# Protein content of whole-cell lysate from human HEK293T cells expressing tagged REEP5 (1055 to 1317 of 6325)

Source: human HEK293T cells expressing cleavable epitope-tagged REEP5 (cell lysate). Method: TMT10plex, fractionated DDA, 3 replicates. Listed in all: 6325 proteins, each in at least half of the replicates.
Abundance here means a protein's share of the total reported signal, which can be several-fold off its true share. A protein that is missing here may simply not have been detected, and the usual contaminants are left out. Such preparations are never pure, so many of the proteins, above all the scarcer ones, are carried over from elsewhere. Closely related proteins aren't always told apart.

1055. LAMC1 — 0.019%, known location: secreted and extracellular space
1056. BAG6 — 0.019%, known location: cytoplasm and cytosol
1057. TTC4 — 0.019%, known location: nucleus and nucleoplasm
1058. ADSL — 0.019%
1059. VPS33B — 0.019%, known location: late endosome membrane and lysosome
1060. TNKS1BP1 — 0.019%, known location: nucleus and cytoplasm
1061. CDK12 — 0.019%, known location: nucleus
1062. PABPC1L2A — 0.019%
1063. RPAP3 — 0.019%
1064. RAB8A — 0.019%, known location: cell membrane and Golgi
1065. RAC1 — 0.019%, known location: cell membrane and melanosome
1066. USP39 — 0.019%, known location: nucleus
1067. GSTO1 — 0.019%, known location: cytoplasm and cytosol
1068. PGM2 — 0.019%, known location: cytoplasm and cytosol
1069. EEA1 — 0.019%, known location: cytoplasm and early endosome membrane
1070. COX5B — 0.019%, known location: mitochondrion
1071. PUM1 — 0.019%, known location: cytoplasm and p-body
1072. AKAP8 — 0.019%, known location: nucleus and nucleolus
1073. NOMO1 — 0.019%, known location: endoplasmic reticulum
1074. ERLEC1 — 0.019%, known location: endoplasmic reticulum
1075. GSTP1 — 0.019%, known location: cytoplasm and mitochondrion
1076. EHD1 — 0.019%, known location: recycling endosome membrane and early endosome membrane
1077. RPS10 — 0.019%, known location: cytoplasm and nucleus
1078. OBI1 — 0.019%, known location: chromosome
1079. ARMT1 — 0.019%
1080. ITGB1 — 0.019%, known location: cell membrane and cell projection
1081. SNRPB2 — 0.019%, known location: nucleus
1082. OTUB1 — 0.019%, known location: cytoplasm
1083. SKIC8 — 0.019%, known location: nucleus and cytoplasm
1084. UMPS — 0.019%
1085. WDR18 — 0.019%, known location: nucleus and nucleolus
1086. ECE1 — 0.019%, known location: cell membrane
1087. NUP160 — 0.019%, known location: nucleus and nuclear pore complex
1088. RAB14 — 0.019%, known location: recycling endosome and early endosome membrane
1089. CBFB — 0.019%, known location: nucleus
1090. ANXA11 — 0.019%, known location: cytoplasm and melanosome
1091. RAB8B — 0.019%, known location: cell membrane and cytoplasmic vesicle
1092. RRP1B — 0.019%, known location: nucleus and nucleolus
1093. FLII — 0.019%, known location: nucleus and cytoplasm
1094. LMNA — 0.019%, known location: nucleus and nucleoplasm
1095. LTV1 — 0.019%, known location: cytoplasm
1096. KPNA3 — 0.019%, known location: cytoplasm and nucleus
1097. CDK13 — 0.019%, known location: nucleus
1098. EDC4 — 0.019%, known location: cytoplasm and p-body
1099. WDR36 — 0.019%, known location: nucleus and nucleolus
1100. LARP4 — 0.018%, known location: cytoplasm and stress granule
1101. SGPL1 — 0.018%, known location: endoplasmic reticulum
1102. ACTR1A — 0.018%, known location: cytoplasm and cytoskeleton
1103. NUP155 — 0.018%, known location: nucleus and nuclear pore complex
1104. DHX29 — 0.018%, known location: cytoplasm
1105. LMAN2 — 0.018%, known location: endoplasmic reticulum and Golgi
1106. MAPRE3 — 0.018%, known location: cytoplasm and cytoskeleton
1107. IPO4 — 0.018%, known location: cytoplasm and nucleus
1108. SEPTIN7 — 0.018%, known location: cytoplasm and chromosome
1109. ATP6V1C1 — 0.018%, known location: cytoplasmic vesicle and secretory vesicle
1110. MTX1 — 0.018%, known location: membrane and mitochondrion
1111. HP1BP3 — 0.018%, known location: nucleus and chromosome
1112. RAB6B — 0.018%, known location: Golgi and endoplasmic reticulum
1113. SUMO2 — 0.018%, known location: nucleus and pml body
1114. YES1 — 0.018%, known location: cell membrane and cytoplasm
1115. MGME1 — 0.018%, known location: mitochondrion
1116. ATL1 — 0.018%, known location: endoplasmic reticulum and Golgi
1117. ENO3 — 0.018%, known location: cytoplasm
1118. AASDHPPT — 0.018%, known location: cytoplasm and cytosol
1119. PTBP2 — 0.018%, known location: nucleus
1120. GNAO1 — 0.018%, known location: cell membrane and membrane
1121. CLASP2 — 0.018%, known location: cytoplasm and cytoskeleton
1122. CYB5A — 0.018%, known location: endoplasmic reticulum and microsome membrane
1123. PNPT1 — 0.018%, known location: cytoplasm and mitochondrion
1124. ARFIP2 — 0.018%, known location: Golgi
1125. EXOC6 — 0.018%, known location: cytoplasm and perinuclear region
1126. OLA1 — 0.018%, known location: cytoplasm and nucleus
1127. DDX56 — 0.018%, known location: nucleus and nucleolus
1128. POLR2B — 0.018%, known location: nucleus
1129. PRPF31 — 0.018%, known location: nucleus and cajal body
1130. MYO1C — 0.018%, known location: cytoplasm and nucleus
1131. PSMD4 — 0.018%
1132. HPF1 — 0.018%, known location: chromosome and nucleus
1133. SUB1 — 0.018%, known location: nucleus
1134. DNAJC10 — 0.018%, known location: endoplasmic reticulum
1135. HEBP1 — 0.018%, known location: cytoplasm
1136. SEC23IP — 0.018%, known location: cytoplasmic vesicle and copii-coated vesicle membrane
1137. AP2M1 — 0.018%, known location: cell membrane and membrane
1138. GOT1 — 0.018%, known location: cytoplasm
1139. NOC3L — 0.018%, known location: nucleus and nucleolus
1140. SCRIB — 0.018%, known location: cell membrane and cell junction
1141. ATP13A1 — 0.018%, known location: endoplasmic reticulum
1142. WDHD1 — 0.018%, known location: nucleus and nucleoplasm
1143. BPTF — 0.018%, known location: cytoplasm and nucleus
1144. NDUFS3 — 0.018%, known location: mitochondrion
1145. DDX24 — 0.018%, known location: cytoplasm and nucleus
1146. CAPN1 — 0.018%, known location: cytoplasm and cell membrane
1147. FYN — 0.018%, known location: cytoplasm and nucleus
1148. IPO7 — 0.018%, known location: cytoplasm and nucleus
1149. SLC25A12 — 0.018%, known location: mitochondrion
1150. APEX1 — 0.018%, known location: nucleus and nucleolus
1151. NUP188 — 0.018%, known location: nucleus and nuclear pore complex
1152. CPSF2 — 0.018%, known location: nucleus
1153. SEC23A — 0.018%, known location: cytoplasmic vesicle and copii-coated vesicle membrane
1154. ROCK1 — 0.018%, known location: cytoplasm and cytoskeleton
1155. UBR5 — 0.018%, known location: nucleus and cytoplasm
1156. DNM2 — 0.018%, known location: cytoplasm and cytoskeleton
1157. GOLGA3 — 0.018%, known location: cytoplasm and Golgi
1158. DPP3 — 0.018%, known location: cytoplasm and cytosol
1159. PPAN — 0.018%, known location: nucleus and nucleolus
1160. ATP1B3 — 0.017%, known location: apical cell membrane and basolateral cell membrane
1161. TOMM70 — 0.017%, known location: mitochondrion
1162. SETD2 — 0.017%, known location: nucleus and chromosome
1163. SMC6 — 0.017%, known location: nucleus and chromosome
1164. TAF15 — 0.017%, known location: nucleus and cytoplasm
1165. SEC31A — 0.017%, known location: cytoplasm and cytoplasmic vesicle
1166. GATD3B — 0.017%
1167. CLASP1 — 0.017%, known location: cytoplasm and cytoskeleton
1168. PKN2 — 0.017%, known location: cytoplasm and nucleus
1169. NDUFS4 — 0.017%, known location: mitochondrion
1170. NEFL — 0.017%, known location: cell projection and axon
1171. PPIF — 0.017%, known location: mitochondrion
1172. ACOT7 — 0.017%, known location: cytoplasm and cytosol
1173. CARM1 — 0.017%, known location: nucleus and cytoplasm
1174. EML4 — 0.017%, known location: cytoplasm and cytoskeleton
1175. ARHGDIA — 0.017%, known location: cytoplasm
1176. ATP5MC3 — 0.017%, known location: mitochondrion
1177. S100A13 — 0.017%, known location: cytoplasm and secreted
1178. AUP1 — 0.017%, known location: endoplasmic reticulum and lipid droplet
1179. UNC45A — 0.017%, known location: cytoplasm and perinuclear region
1180. GORASP2 — 0.017%, known location: Golgi and endoplasmic reticulum
1181. ADSS2 — 0.017%, known location: cytoplasm and mitochondrion
1182. PSMD14 — 0.017%
1183. ATP6V0D1 — 0.017%, known location: membrane and lysosome
1184. SMCHD1 — 0.017%, known location: chromosome
1185. SNRPA1 — 0.017%, known location: nucleus
1186. NUP210 — 0.017%, known location: nucleus and nuclear pore complex
1187. YTHDF2 — 0.017%, known location: cytoplasm and cytosol
1188. LRRC59 — 0.017%, known location: microsome membrane and endoplasmic reticulum
1189. DHCR7 — 0.017%, known location: endoplasmic reticulum
1190. ISOC1 — 0.017%
1191. SRP54 — 0.017%, known location: nucleus and cytoplasm
1192. GSS — 0.017%
1193. SLMAP — 0.017%, known location: cell membrane and sarcolemma
1194. MTOR — 0.017%, known location: lysosome and endoplasmic reticulum
1195. ELAVL1 — 0.017%, known location: cytoplasm and nucleus
1196. MTR — 0.017%, known location: cytoplasm
1197. VAPA — 0.017%, known location: endoplasmic reticulum and cell membrane
1198. CNDP2 — 0.017%, known location: cytoplasm
1199. CDC37 — 0.017%, known location: cytoplasm
1200. RAB11A — 0.017%, known location: cell membrane and endosome membrane
1201. GTF3C5 — 0.017%, known location: nucleus
1202. TBL3 — 0.017%, known location: nucleus and nucleolus
1203. ERCC6L — 0.017%, known location: chromosome and centromere
1204. PFKP — 0.017%, known location: cytoplasm
1205. PLOD3 — 0.017%, known location: rough endoplasmic reticulum and endoplasmic reticulum
1206. WDR44 — 0.017%, known location: cytoplasm and cytosol
1207. BCS1L — 0.017%, known location: mitochondrion
1208. ACTR1B — 0.016%, known location: cytoplasm and cytoskeleton
1209. GCC2 — 0.016%, known location: cytoplasm and Golgi
1210. LRBA — 0.016%, known location: cell membrane and endoplasmic reticulum
1211. H1-4 — 0.016%, known location: nucleus and chromosome
1212. EIF2B3 — 0.016%, known location: cytoplasm and cytosol
1213. MPHOSPH10 — 0.016%, known location: nucleus and nucleolus
1214. AP2A2 — 0.016%, known location: cell membrane and membrane
1215. AK1 — 0.016%, known location: cytoplasm
1216. H1-3 — 0.016%, known location: nucleus and chromosome
1217. H1-2 — 0.016%, known location: nucleus and chromosome
1218. TMPO — 0.016%, known location: nucleus and chromosome
1219. ATP6V0A1 — 0.016%, known location: cytoplasmic vesicle and clathrin-coated vesicle membrane
1220. RAP1B — 0.016%, known location: cell membrane and cytoplasm
1221. KLC2 — 0.016%, known location: cytoplasm and cytoskeleton
1222. SPTLC2 — 0.016%, known location: endoplasmic reticulum
1223. RUFY2 — 0.016%, known location: nucleus
1224. RPL12 — 0.016%, known location: cytoplasm
1225. NT5DC2 — 0.016%, known location: cytoplasm
1226. NDC80 — 0.016%, known location: nucleus and chromosome
1227. KIF5C — 0.016%, known location: cytoplasm and cytoskeleton
1228. DIDO1 — 0.016%, known location: cytoplasm and nucleus
1229. ZNF326 — 0.016%, known location: nucleus
1230. ATXN10 — 0.016%, known location: cytoplasm and perinuclear region
1231. EPB41 — 0.016%, known location: cytoplasm and cytoskeleton
1232. TRIP12 — 0.016%, known location: nucleus and nucleoplasm
1233. ALDH7A1 — 0.016%, known location: cytoplasm and cytosol
1234. DST — 0.016%, known location: cytoplasm and cytoskeleton
1235. BAZ1B — 0.016%, known location: nucleus
1236. TJP2 — 0.016%, known location: cell junction and adherens junction
1237. NDUFS2 — 0.016%, known location: mitochondrion
1238. EXOSC10 — 0.016%, known location: cytoplasm and nucleus
1239. GPATCH4 — 0.016%
1240. YKT6 — 0.016%, known location: cytoplasm and cytosol
1241. SH3GLB1 — 0.016%, known location: cytoplasm and Golgi
1242. EIF3G — 0.016%, known location: cytoplasm and nucleus
1243. CORO1C — 0.016%, known location: cell membrane and cell projection
1244. TRMT1L — 0.016%, known location: nucleus and nucleolus
1245. DDX42 — 0.016%, known location: cytoplasm and nucleus
1246. GDI1 — 0.016%, known location: cytoplasm and Golgi
1247. SAMM50 — 0.016%, known location: mitochondrion and cytoplasm
1248. EIF2S2 — 0.016%, known location: cytoplasm and cytosol
1249. RBM12B — 0.016%
1250. SUCLG1 — 0.016%, known location: mitochondrion
1251. EMG1 — 0.016%, known location: nucleus and nucleolus
1252. CALD1 — 0.016%, known location: cytoplasm and cytoskeleton
1253. SRSF7 — 0.016%, known location: nucleus and cytoplasm
1254. SRSF9 — 0.016%, known location: nucleus
1255. MYO18A — 0.016%, known location: Golgi and cytoplasm
1256. TP53 — 0.016%, known location: cytoplasm and nucleus
1257. SART1 — 0.016%, known location: nucleus
1258. NT5DC1 — 0.016%
1259. DTYMK — 0.016%
1260. PSMC6 — 0.016%, known location: cytoplasm and nucleus
1261. PSMA5 — 0.016%, known location: cytoplasm and nucleus
1262. SGTA — 0.016%, known location: cytoplasm and nucleus
1263. ZFR — 0.016%, known location: nucleus and cytoplasm
1264. MTPN — 0.016%, known location: cytoplasm and nucleus
1265. URB2 — 0.016%, known location: nucleus and nucleolus
1266. RPS13 — 0.016%, known location: cytoplasm and nucleus
1267. SCAF11 — 0.016%, known location: nucleus
1268. PLIN3 — 0.016%, known location: lipid droplet and endosome membrane
1269. EXOC4 — 0.015%, known location: midbody and midbody ring
1270. RBM22 — 0.015%, known location: nucleus and cytoplasm
1271. MYO5A — 0.015%
1272. KIF5A — 0.015%, known location: cytoplasm and perinuclear region
1273. STRIP1 — 0.015%, known location: cytoplasm
1274. NUP214 — 0.015%, known location: nucleus and nuclear pore complex
1275. EXOSC2 — 0.015%, known location: cytoplasm and nucleus
1276. CDK9 — 0.015%, known location: nucleus and cytoplasm
1277. PFKL — 0.015%, known location: cytoplasm
1278. STUB1 — 0.015%, known location: cytoplasm and nucleus
1279. CIP2A — 0.015%, known location: cytoplasm and chromosome
1280. EXOSC8 — 0.015%, known location: cytoplasm and nucleus
1281. TRMT6 — 0.015%, known location: nucleus
1282. RBM15 — 0.015%, known location: nucleus and nucleoplasm
1283. PUS7 — 0.015%, known location: nucleus
1284. CNP — 0.015%, known location: membrane and melanosome
1285. MDC1 — 0.015%, known location: nucleus and chromosome
1286. MED4 — 0.015%, known location: nucleus
1287. PPWD1 — 0.015%, known location: nucleus
1288. RPL27A — 0.015%, known location: cytoplasm
1289. BCAT2 — 0.015%, known location: mitochondrion
1290. SEPTIN2 — 0.015%, known location: cytoplasm and cytoskeleton
1291. PLAA — 0.015%, known location: nucleus and cytoplasm
1292. GALNT2 — 0.015%, known location: Golgi and secreted
1293. EIF2AK2 — 0.015%, known location: cytoplasm and nucleus
1294. WDR33 — 0.015%, known location: nucleus
1295. MCMBP — 0.015%, known location: nucleus
1296. FEN1 — 0.015%, known location: nucleus and nucleolus
1297. TXNRD1 — 0.015%, known location: cytoplasm and nucleus
1298. SLTM — 0.015%, known location: nucleus
1299. POLE — 0.015%, known location: nucleus
1300. COPS6 — 0.015%, known location: nucleus and cytoplasm
1301. CPOX — 0.015%, known location: mitochondrion
1302. SRSF3 — 0.015%, known location: nucleus and cytoplasm
1303. PNP — 0.015%, known location: cytoplasm
1304. AAAS — 0.015%, known location: nucleus and nuclear pore complex
1305. ABCF1 — 0.015%, known location: cytoplasm and nucleus
1306. ILKAP — 0.015%, known location: cytoplasm
1307. RAB4A — 0.015%, known location: membrane and cytoplasm
1308. ZMAT2 — 0.015%, known location: nucleus
1309. BROX — 0.015%, known location: nucleus
1310. CARS1 — 0.015%, known location: cytoplasm
1311. TWF2 — 0.015%, known location: cytoplasm and cytoskeleton
1312. TRRAP — 0.015%, known location: nucleus
1313. MTCH2 — 0.015%, known location: mitochondrion
1314. EHD3 — 0.015%, known location: recycling endosome membrane and cell membrane
1315. CEP135 — 0.015%, known location: cytoplasm and cytoskeleton
1316. NCDN — 0.015%, known location: cytoplasm and cytosol
1317. RPS15 — 0.015%, known location: cytoplasm